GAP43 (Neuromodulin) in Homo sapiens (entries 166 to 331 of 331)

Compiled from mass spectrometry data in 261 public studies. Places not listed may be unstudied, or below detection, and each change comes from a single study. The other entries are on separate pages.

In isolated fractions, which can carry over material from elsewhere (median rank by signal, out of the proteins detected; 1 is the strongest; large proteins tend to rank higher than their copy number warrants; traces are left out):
• caudate nucleus, extracellular vesicles  no. 110 of 840 (1 study)
• substantia nigra pars compacta, neuromelanin granules  no. 140 of 1200 (1 study)
• prefrontal cortex, small extracellular vesicles  no. 86 of 440 (1 study)
• appendix, lysosome-enriched fraction  no. 190 of 2100 (1 study)
• iPSC-derived astrocytes, culture medium  no. 240 of 3100 (1 study)
• prefrontal cortex, extracellular vesicles  no. 130 of 820 (1 study)
• neuroblastoma tumoroids, culture medium  no. 170 of 1200 (1 study)
• iPSC-derived cortical neurons, insoluble fraction  no. 320 of 3200 (1 study)
• prefrontal cortex, large extracellular vesicles  no. 190 of 1100 (1 study)
• white matter, extracellular vesicles  no. 350 of 3500 (1 study)
• substantia nigra, synaptosomes  no. 200 of 1100 (1 study)
• brain, extracellular matrix  no. 220 of 1200 (1 study)
• hippocampus, extracellular vesicles  no. 210 of 870 (1 study)
• SK-N-BE(2)-C cells, plasma membrane  no. 500 of 4900 (1 study)
• fetal cortex cerebroids, soluble ECM fraction  no. 420 of 2800 (1 study)
• retina, lysis buffer extract  no. 550 of 4400 (1 study)
• brain white matter, myelin  no. 700 of 4600 (1 study)
• glioblastoma cells, mitochondria-associated membranes  no. 950 of 7500 (1 study)
• Expi293F cells, extracellular vesicles  no. 590 of 2900 (1 study)
• SH-SY5Y cells, mitochondria  no. 640 of 3000 (1 study)
• retina, RIPA buffer extract  no. 870 of 4600 (1 study)
• spinal cord, synaptoneurosomes  no. 990 of 5500 (1 study)
• cerebral cortex, microvessels  no. 1100 of 6100 (1 study)

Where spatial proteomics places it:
• plasma membrane  U2OS cells, HEK293 cells
• mitochondrion (UniProt gives cell membrane and cell projection)  NCI-H727 cells
• cytosol  SGBS preadipocytes

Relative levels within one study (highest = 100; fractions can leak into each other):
• central nervous system cancer cell lines 100, autonomic ganglia cancer cell lines 60, bone cancer cell lines 48, biliary tract cancer cell lines 36, down to thyroid cancer cells 6
• cortical neurons 100, neural progenitor cells 1, induced pluripotent stem cells 1
• embryoid bodies 100, induced pluripotent stem cells 58, foreskin fibroblasts 9
• induced pluripotent stem cells 100, RKO cells 10, HT-29 cells 1
• embryonic stem cells 100, embryoid bodies 98, foreskin fibroblasts 44
• embryonic stem cells 100, embryoid bodies 29, foreskin fibroblasts 21
• COG-LL-356h cells 100, LC4-1 cells 12, MOLT-14 cells 11, RCH-ACV cells 9, down to CCRF-HSB-2 cells 6
• TT cells 100, KYSE-270 cells 1, COR-L24 cells 1
• subplate 100, spinal cord 53, striatum 37, cerebellar white matter 29, down to lateral ganglionic eminence 5
• PH5CH-LTm cells 100, PH5CM-LTb1 cells 88, SNU-387 cells 83, Hep3B cells 77, down to HuH-1 cells 43
• NBL-S cells 100, NLF cells 50, SH-SY5Y cells 42

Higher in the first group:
• human A375 melanoma cells | vemurafenib (24 h) vs untreated | 2.1-fold (n=3)
• human A673 Ewing sarcoma cells with doxycycline-inducible EWSR1-FLI1 shRNA | doxycycline-induced EWSR1-FLI1 knockdown vs untreated | 3.1-fold (n=3)
• human cerebral organoids derived from stem cells | day 25 vs day 0 of differentiation | 2.3-fold (n=4)
• human cerebral organoids derived from stem cells | day 43 vs day 0 of differentiation | 4.4-fold (n=4)
• human cerebral organoids derived from stem cells | day 70 vs day 0 of differentiation | 9.6-fold (n=4)
• human cerebral organoids derived from stem cells | day 120 vs day 0 of differentiation | 8.4-fold (n=4)
• human CHLA-25 Ewing sarcoma cells with doxycycline-inducible EWSR1-ERG shRNA | doxycycline-induced EWSR1-ERG knockdown vs untreated | 4.2-fold (n=3)
• cortical neurons differentiated from human induced pluripotent stem cells vs neural progenitor cells differentiated from human induced pluripotent stem cells | neurons vs neural progenitor cells | 210-fold (n=6)
• 10-week cortical organoids differentiated from human induced pluripotent stem cells vs human induced pluripotent stem cells (UCLiOO017-A-1 line) | cortical organoids (IDMA medium) vs undifferentiated iPSCs | 29-fold (n=3)
• 10-week cortical organoids differentiated from human induced pluripotent stem cells vs human induced pluripotent stem cells (UCLiOO017-A-1 line) | cortical organoids (BrainPhys medium) vs undifferentiated iPSCs | 12-fold (n=3)
• cultured human cells (FamC set) | Torin plus CK2 inhibitor vs Torin alone | 1.5-fold (n=4)
• human neural stem cells differentiated in culture for 14 days vs human neural stem cells in culture | 14 days of differentiation (PBS) vs undifferentiated | 3.6-fold (n=3)
• human neocortex-derived neuroepithelial stem cell cultures | 90 days of differentiation vs undifferentiated stem cells | 3.6-fold (n=3)
• human neocortex-derived neuroepithelial stem cell cultures | 120 days of differentiation vs undifferentiated stem cells | 1.7-fold (n=2)
• embryoid bodies differentiated from human hi12 iPSCs vs human hi12 induced pluripotent stem cells | embryoid bodies vs iPSCs | 1.7-fold (n=3)
• human H9 embryonic stem cells grown on Matrigel after passage on mouse feeder fibroblasts | DAP5 shRNA knockdown vs non-targeting shRNA | 2.7-fold (n=4)
• human EW-1 Ewing sarcoma cells with doxycycline-inducible EWSR1-FLI1 shRNA | doxycycline-induced EWSR1-FLI1 knockdown vs untreated | 2.3-fold (n=3)
• human GSC456 glioblastoma stem cells | YRDC knockdown vs control knockdown, both in high threonine medium | 1.9-fold (n=4)
• human HEK293 cells | ATP5F1B knockout vs wild type | quantified only in ATP5F1B KO (n=3)
• human HEK293 wild-type cells | hypoxia (1% O2, 1 week) vs normoxia (21% O2) | 3-fold (n=3)
• human HEK293T cells | cPDS vs untreated | 2.3-fold (n=5)
• human IMR-32 neuroblastoma cells stably transduced with shRNA lentivirus | PHLDA1 silencing vs control shRNA | 2.4-fold (n=5)
• proliferative early-passage human IMR90 lung fibroblasts | hydrogen peroxide (2 h, lysed 24 h later) vs untreated | 1.7-fold (n=3)
• human hiPSC-derived Ngn2-induced neurons vs human hiPSCs | Ngn2-induced neurons (18 days) vs hiPSCs | 490-fold (n=2)
• human iPSC-derived NGN2-induced glutamatergic neurons | differentiation time point 10 vs time point 1 | 3.2-fold (n=2)
• H9 human embryonic stem cells differentiating into induced neurons by NGN2 induction | day 1 vs day 0 of neuronal differentiation | 1.3-fold (n=2)
• H9 human embryonic stem cells differentiating into induced neurons by NGN2 induction | day 2 vs day 0 of neuronal differentiation | 1.4-fold (n=2)
• H9 human embryonic stem cells differentiating into induced neurons by NGN2 induction | day 4 vs day 0 of neuronal differentiation | 1.3-fold (n=2)
• H9 human embryonic stem cells differentiating into induced neurons by NGN2 induction | day 6 vs day 0 of neuronal differentiation | 2.7-fold (n=2); this study has 3 more such comparisons
• human iPSC-derived NGN2-induced glial-free excitatory neurons (igNeurons) differentiated from iPSCs | 9 days of differentiation vs undifferentiated iPSCs | 120-fold (n=3)
• human iPSC-derived NGN2-induced glial-free excitatory neurons (igNeurons) differentiated from iPSCs | day 15 vs day 9 of differentiation | 1.6-fold (n=3)
• human iPSC-derived NGN2-induced glial-free excitatory neurons (igNeurons) differentiated from iPSCs | day 40 neurons vs undifferentiated iPSCs | 260-fold (n=3)
• human iPSC-derived cells carrying doxycycline-inducible NGN2, cultured feeder-free | day 7 of neuronal induction vs undifferentiated iPSCs | 86-fold (n=3)
• human iPSC-derived cells carrying doxycycline-inducible NGN2, cultured feeder-free | day 14 of neuronal induction vs undifferentiated iPSCs | 120-fold (n=3)
• human induced pluripotent stem cells 201B7 vs human dermal fibroblasts HDF1388 in culture | iPSC 201B7 vs parental dermal fibroblasts | quantified only in iPSC (n=3)
• human KOLF2.1J iPSCs differentiated into neurons in culture | day 3 of neuronal differentiation vs undifferentiated iPSCs | 3.3-fold (n=5)
• human KOLF2.1J iPSCs differentiated into neurons in culture | day 7 of neuronal differentiation vs undifferentiated iPSCs | 38-fold (n=5)
• human KOLF2.1J iPSCs differentiated into neurons in culture | day 10 of neuronal differentiation vs undifferentiated iPSCs | 91-fold (n=5)
• human KOLF2.1J iPSCs differentiated into neurons in culture | day 14 of neuronal differentiation vs undifferentiated iPSCs | 79-fold (n=5); this study has 2 more such comparisons
• human NGN3-inducible iPSC-derived neurons (NGN3m line) differentiated in culture | day 1 vs day 0 of doxycycline-induced NGN3 differentiation | 1.8-fold (n=3)
• human NGN3-inducible iPSC-derived neurons (NGN3m line) differentiated in culture | day 3 vs day 0 of doxycycline-induced NGN3 differentiation | 4.5-fold (n=3)
• human NGN3-inducible iPSC-derived neurons (NGN3m line) differentiated in culture | day 5 vs day 0 of doxycycline-induced NGN3 differentiation | 37-fold (n=3)
• human NGN3-inducible iPSC-derived neurons (NGN3m line) differentiated in culture | day 5 vs day 3 of doxycycline-induced NGN3 differentiation | 8.2-fold (n=3)
• human K029A melanoma cells | chronic BRAF-inhibitor resistant vs parental, both DMSO-treated | 20-fold (n=3)
• human LUHMES cells differentiated towards neurons in culture | day 15 of differentiation vs day 0, wild type | 19-fold (n=3)
• human iPSC-derived patterned motor neurons | differentiation time point 10 vs time point 1 | 11-fold (n=2)
• human NB1 neuroblastoma cells | ALKAL2 (24 h) vs untreated | 2.2-fold (n=2)
• neural progenitor cells differentiated from human induced pluripotent stem cells vs human induced pluripotent stem cells | neural progenitor cells vs pluripotent stem cells | 11-fold (n=6)
• iPSC-derived neural stem cells from human donors | 3D neurosphere culture vs 2D monolayer culture | 3-fold (n=5)
• 3D neural stem cell spheroids derived from human SBAD2 iPSCs by neural induction vs human SBAD2 induced pluripotent stem cells | day 21 neural stem cells vs day 0 iPSCs | 1.9-fold (n=5)
• pancreatic cells differentiated in vitro from human embryonic stem cell line HUES8 | day 59 duct-like organoids vs day 13 pancreatic progenitors | 3.5-fold (n=3)
• human RD-ES Ewing sarcoma cells with doxycycline-inducible EWSR1-FLI1 shRNA | doxycycline-induced EWSR1-FLI1 knockdown vs untreated | 1.7-fold (n=3)
• human ReNcell neural stem cells differentiated into neurons | day 8 vs day 0 of neuronal induction, 2D culture | 1.5-fold (n=2)
• human ReNcell neural stem cells differentiated into neurons | day 18 vs day 0 of neuronal induction, 2D culture | 2.4-fold (n=2)
• human SH-SY5Y neuroblastoma cells | differentiated vs undifferentiated, wild type | 5.2-fold (n=3)
• human SH-SY5Y neuroblastoma cells | heterozygous USP7 knockout vs wild type, undifferentiated | 2.7-fold (n=3)
• human SH-SY5Y neuroblastoma cells | FT671 vs DMSO, undifferentiated | 3.9-fold (n=3)
• human SH-SY5Y neuroblastoma cells | retinoic acid in 10% FBS for 6 days vs undifferentiated | 3.3-fold (n=3)
• human SH-SY5Y neuroblastoma cells | retinoic acid then retinoic acid plus TPA in 10% FBS for 6 days vs undifferentiated | 8.8-fold (n=3)
• human SH-SY5Y neuroblastoma cells | retinoic acid in 3% FBS for 6 days vs undifferentiated | 2.6-fold (n=3)
• human SH-SY5Y neuroblastoma cells | retinoic acid then retinoic acid plus TPA in 3% FBS for 6 days vs undifferentiated | 8-fold (n=3)
• human pluripotent stem cells differentiating into cerebral organoids | 4 days vs 0 min of differentiation | 2.1-fold (n=4)
• human pluripotent stem cells differentiating into cerebral organoids | 8 days vs 0 min of differentiation | 5.4-fold (n=4)
• intact dorsal forebrain-enriched telencephalic organoids grown from human H9 embryonic stem cells | day 60 vs day 40 | 1.7-fold (n=3)
• intact dorsal forebrain-enriched telencephalic organoids grown from human H9 embryonic stem cells | day 90 vs day 60 | 1.6-fold (n=3)
• human U251 glioblastoma cells under continuous temozolomide treatment | temozolomide for 6 days vs untreated | 2.5-fold (n=5)
• human U251 glioblastoma cells under continuous temozolomide treatment | temozolomide for 10 days vs untreated | 2.3-fold (n=5)
• human U251 glioblastoma cells under continuous temozolomide treatment | temozolomide for 13 days vs untreated | 1.7-fold (n=5)

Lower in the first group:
• cerebral organoids (35-40 days in vitro) differentiated from human induced pluripotent stem cells | schizophrenia patient-derived vs healthy control-derived | 2.2-fold (n=8)
• embryoid bodies differentiated from human HS980 embryonic stem cells vs human HS980 embryonic stem cells | embryoid body differentiation vs undifferentiated stem cells | 3.4-fold (n=3)
• human HEK293T cells | miR-34a vs negative control siRNA | 1.6-fold (n=5)
• human HEK293T cells | abasic-modified miR-34a vs negative control siRNA | 1.6-fold (n=5)
• proliferative early-passage human IMR90 lung fibroblasts | Inflachromene (5 days) vs untreated | 2-fold (n=3)
• induced hepatocytes differentiated from human iPSCs in culture vs human induced pluripotent stem cells | induced hepatocytes vs iPSCs, both control | quantified only in iPSC control (n=5)
• day-12 induced neurons derived from human H9 embryonic stem cells | Torin vs untreated, in quintuple ER-phagy receptor knockout | 1.3-fold (n=3)
• small extracellular vesicles from the supernatant of human iPSC-derived astrocytes | JC polyomavirus infection (day 14) vs mock infection | 1.6-fold (n=4)
• small extracellular vesicles from the supernatant of human iPSC-derived astrocytes | JC polyomavirus infection (day 21) vs mock infection | 1.7-fold (n=4)
• small extracellular vesicles from the supernatant of human iPSC-derived astrocytes | JC polyomavirus infection (day 28) vs mock infection | 1.7-fold (n=4)
• human iPSC-derived (KOLF2.1J) neurons differentiated for 21 days | H1N1 (MOI 5, 5 days) vs mock infection | 2.2-fold (n=3)
• human Ff-I01 iPSCs differentiated into hepatocyte-like cells in 2D culture | day 7 of differentiation vs day 0 iPSCs | 9.1-fold (n=3)
• human Ff-I01 iPSCs differentiated into hepatocyte-like cells in 2D culture | day 9 of differentiation vs day 0 iPSCs | 8.3-fold (n=3)
• human Ff-I01 iPSCs differentiated into hepatocyte-like cells in 2D culture | day 11 of differentiation vs day 0 iPSCs | 12-fold (n=3)
• human Ff-I01 iPSCs differentiated into hepatocyte-like cells in 2D culture | day 13 of differentiation vs day 0 iPSCs | 13-fold (n=3); this study has 2 more such comparisons
• human K029A melanoma cells | pitavastatin plus GGPP vs pitavastatin alone, in BRAF-inhibitor resistant cells | 1.8-fold (n=3)
• human NB1 neuroblastoma cells | ALKAL2 with lorlatinib vs ALKAL2 alone, 24 h | 2.5-fold (n=2)
• neurons differentiated from human pluripotent stem cells | fragile X syndrome vs control | 1.5-fold (n=4)
• human induced pluripotent stem cell-derived retinal pigment epithelium monolayers | 12 h after enzymatic dissociation vs undissociated monolayer | 1.5-fold (n=3)
• human induced pluripotent stem cell-derived retinal pigment epithelium monolayers | 48 h after enzymatic dissociation vs undissociated monolayer | 2.3-fold (n=3)
• in vitro differentiated human SGBS adipocytes | 10 µM TBBPS vs DMSO (8 days) | 1.9-fold (n=4)
• in vitro differentiated human SGBS adipocytes | 10 µM TCBPS vs DMSO (8 days) | 2.2-fold (n=4)
• full-thickness skin biopsies from leg wounds of healthy older adults | 2 days after wounding vs 1 day after wounding | 3.4-fold (n=14)
• full-thickness skin biopsies from leg wounds of healthy older adults | 7 days after wounding vs 1 day after wounding | 4.9-fold (n=14)
• laser-microdissected grey matter of temporal cortex from human post-mortem brain | semantic dementia vs non-demented controls | 1.8-fold (n=22)
• human WERI-RB1 retinoblastoma cells | etoposide-resistant WERI-ETOR vs parental WERI-RB1 | 4.9-fold (n=5)
• laser-microdissected formalin-fixed post-mortem human brain tissue | MS chronic inactive lesion vs control white matter | 9-fold (n=3)

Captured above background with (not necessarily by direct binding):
• Sec61b pull-downs from human HEK293 cells | wild-type Sec61b pull-down vs control pull-down | quantified only in Sec61b WT (n=2)
• streptavidin pull-downs from patient-derived glioblastoma culture U3047MG | endocytosed biotinylated capture vs control capture, hypoxia | 4.9-fold (n=3)
• primary high-grade serous ovarian cancer cells derived from patient ascites and cultured ex vivo | 3D spheres enriched for cancer stem cells vs adherent 2D culture | 2.5-fold (n=10)

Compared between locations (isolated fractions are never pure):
• extracellular vesicles isolated by density gradient from postmortem brain tissue of individuals with Alzheimer's disease | density fraction 4 (endo-lysosomal-enriched EVs) vs fraction 1 (plasma membrane-enriched EVs) | 3.8-fold lower (n=8)
• extracellular vesicles isolated by density gradient from postmortem brain tissue of individuals with Alzheimer's disease | density fraction 7 (mitochondria-enriched EVs) vs fraction 4 (endo-lysosomal-enriched EVs) | 3.6-fold lower (n=8)
• extracellular vesicles isolated by density gradient from postmortem brain tissue of individuals with Alzheimer's disease | density fraction 8 vs fraction 1 | 13-fold lower (n=5)
• cortical brain tissue of healthy adult humans | isolated cerebral vessels vs bulk cortical tissue | 15-fold lower (n=4)
• FACS-sorted cells from human cerebral organoids carrying a DCX-YFP reporter | DCX-YFP high vs DCX-YFP negative cells, time point 1 | 4.3-fold higher (n=3)
• FACS-sorted cells from human cerebral organoids carrying a DCX-YFP reporter | DCX-YFP positive vs negative cells, time point 2 | 7.9-fold higher (n=3)
• Homo sapiens cerebrospinal fluid | extracellular vesicles vs input CSF | 3.6-fold lower (n=2, technical repeats)
• microdissected layers of human developing neocortex | cortical plate vs ventricular zone | 12-fold higher (n=4, technical repeats)
• Homo sapiens | fibroblasts vs iPSCs | 6.7-fold lower (n=3)
• Homo sapiens | foreskin fibroblasts vs H9 embryonic stem cells | 2.3-fold lower (n=3)
• Homo sapiens | foreskin fibroblasts vs HS980 embryonic stem cells | 4.5-fold lower (n=3)
• Homo sapiens | HT-29 cells vs iPSCs | 71-fold lower (n=3)
• Homo sapiens iPSC-derived cortical neurons | neurites vs somata, wild-type ZNF804A | 1.8-fold higher (n=5)
• sorted cells of the IDH1-mutant astrocytoma-derived line LGG275 after growth factor withdrawal | CD44-negative GLAST-negative oligodendrocyte-like cells vs CD44-positive GLAST-positive astrocyte-like cells | 4.7-fold lower (n=3)
• Homo sapiens | hSYN1::dTomato+ neurons vs SOX2::EGFP+ progenitors at day 40 | 3.5-fold higher (n=3)
• Homo sapiens | hSYN1::dTomato+ neurons vs SOX2::EGFP+ progenitors at day 60 | 3.6-fold higher (n=3)
• Homo sapiens | hSYN1::dTomato+ neurons vs SOX2::EGFP+ progenitors at day 90 | 3-fold higher (n=3)
• Homo sapiens | hSYN1::dTomato+ neurons vs SOX2::EGFP+ progenitors at day 120 | 3.8-fold higher (n=3)
• Homo sapiens | RKO cells vs iPSCs | 9.9-fold lower (n=3)
• formalin-fixed paraffin-embedded mid-gestation human fetal brain tissue (14-16 gestational weeks) | spinal cord vs cerebral cortex | 5.2-fold higher (n=6)
• Homo sapiens | fibroblast-like synoviocytes vs mesenchymal stromal cells | 4.4-fold lower (n=5)
• laser-microdissected formalin-fixed post-mortem human brain tissue | white matter vs cortex in control brain | 3.8-fold lower (n=3)

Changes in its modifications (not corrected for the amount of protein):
• K37 ubiquitylation (GlyGly on lysine) (P17677): left atrial appendage tissue of patients undergoing cardiac valve surgery | atrial fibrillation vs sinus rhythm | 2.4-fold lower (n=3)
• S109 phosphorylation (P17677): human pluripotent stem cells differentiating into cerebral organoids | 8 days vs 0 min of differentiation | 8.3-fold higher (n=4)
• S142 phosphorylation (P17677): human pluripotent stem cells differentiating into cerebral organoids | 4 days vs 0 min of differentiation | 1.5-fold higher (n=4)
• S142 phosphorylation (P17677): human pluripotent stem cells differentiating into cerebral organoids | 8 days vs 0 min of differentiation | 1.8-fold higher (n=4)
• S151 phosphorylation (P17677): human pluripotent stem cells differentiating into cerebral organoids | 4 days vs 0 min of differentiation | 1.9-fold higher (n=4)
• S151 phosphorylation (P17677): human pluripotent stem cells differentiating into cerebral organoids | 8 days vs 0 min of differentiation | 3.6-fold higher (n=4)
• S202 phosphorylation (P17677): human cardiac myocytes (HCM) in culture | 10% serum (10 min) vs untreated | 3.1-fold higher (n=4)
• T107 phosphorylation (P17677): human pluripotent stem cells differentiating into cerebral organoids | 8 days vs 0 min of differentiation | 31-fold higher (n=4)
• T181 phosphorylation (P17677): human pluripotent stem cells differentiating into cerebral organoids | 8 days vs 0 min of differentiation | 14-fold higher (n=4)